**Escherichia coli BW25113 metabolites in MOPS rich versus minimal glucose medium**

Escherichia coli K-12 strain BW25113 was grown either in MOPS minimal medium with glucose or in MOPS rich medium, which also supplies amino acids, nucleobases and vitamins. Cells were sampled at four growth stages from lag phase to early stationary phase, and polar metabolites were measured by untargeted GC-TOF mass spectrometry. When E. coli is given amino acids and pyrimidines, it represses the corresponding biosynthetic pathways through feedback inhibition and transcriptional control.

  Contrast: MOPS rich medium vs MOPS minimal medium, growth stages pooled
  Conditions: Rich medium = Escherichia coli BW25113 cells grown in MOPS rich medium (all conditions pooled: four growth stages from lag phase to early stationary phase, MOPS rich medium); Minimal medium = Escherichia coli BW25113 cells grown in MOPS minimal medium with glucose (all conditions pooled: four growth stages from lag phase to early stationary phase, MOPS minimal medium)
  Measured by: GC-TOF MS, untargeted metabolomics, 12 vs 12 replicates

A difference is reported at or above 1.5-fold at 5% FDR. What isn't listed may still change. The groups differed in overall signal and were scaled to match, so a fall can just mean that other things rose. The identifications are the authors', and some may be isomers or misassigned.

Of 139 compounds tested, 19 were higher and 9 lower in “Rich medium” than in “Minimal medium”.

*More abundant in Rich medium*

| molecule | factor | same direction in |
| --- | --- | --- |
| Citrulline | 97-fold | 12/12 |
| Tryptophan | 69-fold | 12/12 |
| Phenylalanine | 60-fold | 12/12 |
| Ornithine | 51-fold | 12/12 |
| Cysteine | 49-fold | 12/12 |
| Proline | 41-fold | 12/12 |
| Leucine | 39-fold | 12/12 |
| Valine | 27-fold | 12/12 |
| Methionine | 27-fold | 12/12 |
| Cytosine | 22-fold | 12/12 |
| Lysine | 16-fold | 12/12 |
| Glycine | 15-fold | 12/12 |
| Adenine | 13-fold | 12/12 |
| Tyrosine | 9.4-fold | 12/12 |
| Pantothenic acid | 6.8-fold | 12/12 |
| 4-Hydroxybenzoic acid | 5.4-fold | 12/12 |
| MG 18:1 | 5.1-fold | 12/12 |
| Adenosine | 4.5-fold | 12/12 |
| MG 16:0 | 4-fold | 12/12 |

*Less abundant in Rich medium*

| compound | factor | same direction in |
| --- | --- | --- |
| Orotic acid | 200-fold | 12/12 |
| N-Acetylaspartic acid | 30-fold | 12/12 |
| N-Carbamoylaspartic acid | 15-fold | 12/12 |
| Norvaline | 7.3-fold | 12/12 |
| 2-Isopropylmalic acid | 7.1-fold | 12/12 |
| Citramalic acid | 5.7-fold | 12/12 |
| Ribulose 5-phosphate | 3.2-fold | 12/12 |
| Glucose 1-phosphate | 2.8-fold | 12/12 |
| Fumaric acid | 2.7-fold | 12/12 |

Metabolites that are more abundant in rich-medium cells are mostly amino acids and nucleobases such as cytosine and adenine, which the rich medium supplies. The strongest decreases are orotic acid and N-acetylaspartic acid. N-carbamoylaspartic acid also falls, and it and orotic acid are intermediates of de novo pyrimidine synthesis. 2-Isopropylmalic acid and norvaline, products of the leucine biosynthetic enzymes, also fall, which fits repression of these pathways when their end products are provided. Because growth stages are pooled and the two media support different growth rates, some differences may reflect growth phase as well as nutrients.